NCU09058 – Enoyl-CoA hydratase in Neurospora crassa

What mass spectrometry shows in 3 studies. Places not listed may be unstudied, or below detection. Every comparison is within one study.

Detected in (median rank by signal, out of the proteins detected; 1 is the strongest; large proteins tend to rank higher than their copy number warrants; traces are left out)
• conidia	rank 750 of 3600 (1 study)
• cultured cells	rank 780 of 3200 (2 studies, 630 to 920)
• mycelium	rank 1100 of 3600 (1 study)